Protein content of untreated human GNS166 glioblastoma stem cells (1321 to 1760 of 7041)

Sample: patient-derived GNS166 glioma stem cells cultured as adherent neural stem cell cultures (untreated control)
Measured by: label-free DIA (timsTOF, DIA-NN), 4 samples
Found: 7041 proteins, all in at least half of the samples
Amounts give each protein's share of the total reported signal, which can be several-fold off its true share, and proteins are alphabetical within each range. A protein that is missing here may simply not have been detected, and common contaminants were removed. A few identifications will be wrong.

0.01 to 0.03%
AAAS
ABCB7
ABCD3
ABCE1
ABCF3
ABHD12
ACACA
ACADVL
ACO1
ACSS2
ACTL6A
ADSL
AFDN
AFG2B
AFG3L2
AHSA1
ALDH5A1
ALDH6A1
ALDOC
AMFR
AMPD2
ANKFY1
AP1M1
AP1S2
AP2S1
APOBEC3B
APPL1
ARHGAP17
ARHGAP29
ARPC1B
ASCC3
ATAD1
ATAD3A
ATP2B4
ATP5ME
ATP6V0C
ATP6V0D1
ATP6V1D
ATP6V1E1
ATPAF1
ATXN2L
BMS1
BNIP2
BTF3
BTF3L4
BZW1
CAPN1
CAPZA2
CASK
CASP3
CAVIN2
CD109
CD47
CD81
CDC5L
CDH2
CDK11B
CDK5RAP3
CDK6
CDV3
CENPB
CFL2
CGAS
CHP1
CHTOP
CLASP1
CLIP1
CLNS1A
CLTA
CLTB
CMTR1
CNDP2
CNOT1
CNPY2
COMT
COPG2
COX5A
CPSF1
CPSF6
CPT1A
CRAT
CRNKL1
CRTAP
CRYZ
CSNK1E
CSTF3
CTSA
CTSB
CUL3
CYB5R2
CYRIB
DAGLB
DAP3
DCTN2
DDX19A
DDX23
DDX39A
DDX46
DHX29
DHX34
DLAT
DNAJA2
DNAJC11
DNAJC13
DNAJC8
DNM1
DPP9
DPY19L1
ECHS1
ECI1
EDC4
EFL1
EGFR
EHHADH
EIF2B1
EIF2B5
EIF3H
EIF3J
EIF5B
ELP3
EMC7
ENAH
ENOPH1
EPDR1
EPS15L1
ERH
ERO1A
ESYT2
ETHE1
EXOSC1
EXOSC10
EXOSC2
EXOSC4
EXOSC9
FAF1
FBN1
FBXO7
FHL2
FIP1L1
FOXK1
FRG1
FRYL
FUBP3
FXR2
FYN
GADD45GIP1
GALNT7
GBA1
GBE1
GBF1
GFM1
GFPT2
GIPC1
GMPPA
GNA13
GNE
GNL1
GNL3
GNL3L
GOLGA2
GOLGA3
GPX8
GTF2F2
GYG1
HEXB
HNRNPF
HSD17B7
HSDL2
IGBP1
IGF2BP2
ILVBL
INTS4
IPO8
IRGQ
ISG15
ISOC2
ITGA6
ITGAV
JAGN1
KDM3B
KIF11
LAMP1
LAMTOR1
LARS2
LEMD2
LEO1
LMF2
LNPK
LRRC40
LRRC8A
LRWD1
LUC7L
LUC7L3
LYPLA1
MAGT1
MALT1
MAP2K2
MARCKS
MCU
METAP1
MLEC
MON2
MOSPD2
MRPL1
MRPL11
MRPL27
MRPL3
MRPL38
MRPL41
MRPL47
MRPL9
MRTO4
MSH3
MT-ND4
MTCH1
MTR
MTREX
MVK
NAA10
NAA50
NAE1
NAT10
NCAPD2
NCKIPSD
NDUFB10
NDUFS1
NDUFS7
NEK7
NEK9
NFU1
NOC2L
NOL10
NOL11
NPLOC4
NSA2
NSUN2
NTPCR
NUDT5
NUP153
NUP43
NUP50
NXF1
OCIAD1
OGA
OXCT1
PALM2AKAP2
PAWR
PBDC1
PBRM1
PCBP3
PCM1
PCYT1A
PDAP1
PDLIM4
PDP1
PDS5B
PDXK
PELP1
PEX14
PGAM5
PITPNB
PKN2
PLCG1
PM20D2
PNN
PODXL
POLR2B
PPIL1
PPM1G
PPP2R2A
PPP5C
PREB
PRKAG1
PROCR
PRPF31
PRPF4
PRPF40A
PRPS2
PRPSAP1
PRXL2A
PRXL2C
PSAP
PSMA2
PSMB6
PSMD14
PSMD4
PSPH
PTCD3
PTGES2
PTGFRN
PTK7
PTTG1IP
PUM2
PUM3
PXN
QPCTL
RAB10
RAB13
RAB18
RAB22A
RAB32
RAB34
RAB3GAP2
RAB4A
RABGEF1
RAD21
RAE1
RAVER1
RBM17
RBM22
RFC3
RMDN3
RNPS1
ROCK2
RPA3
RPF2
RPL35A
RPP21
RPP25L
RRBP1
RRS1
S100A13
SAFB2
SART1
SBDS
SCAMP1
SCARB2
SCD5
SCFD1
SCP2
SEC11C
SEC16A
SEC23A
SEC24B
SERPINB1
SF3A2
SF3B6
SH3GLB1
SKP1
SLC25A10
SLC25A13
SLC25A17
SLC7A1
SLC7A11
SMARCA2
SMC3
SMN1
SNRPB2
SNRPGP15/SNRPG
SNTB2
SNX2
SNX4
SNX5
SNX6
SOAT1
SON
SPARC
SPCS3
SRC
SRCAP
SRP68
SRP9
SRSF2
SRSF6
SSR1
STK24
STK4
STXBP1
STXBP3
SUCLA2
SUMF2
SUPT6H
SURF2
SUZ12
SWAP70
SYNGR1
TAP1
TBRG4
TEX2
TFB2M
TFG
TIAL1
TM9SF2
TMED2
TMEM109
TNPO2
TNPO3
TOM1L2
TOMM20
TOMM40
TONSL
TOR1A
TPD52
TPMT
TPX2
TRIM25
TRIP6
TRMT6
TSFM
TSNAX
TSPAN9
TSPYL1
TSR1
TTC9C
TUBG1
TWF1
UBAP1
UBE2K
UBE2L3
UBE2Q1
UBE3C
UBFD1
UNC45A
UPP1
UQCR10
UQCRQ
USP39
USP7
USP9Y
UTP15
UTP20
UTRN
VAMP7
VAV2
VKORC1
VKORC1L1
VTA1
WARS1
WDR43
WDR46
XPOT
XRCC1
YARS2
YKT6
YTHDF3
ZC3H15
ZFR
ZMPSTE24
ZNF148
ZRANB2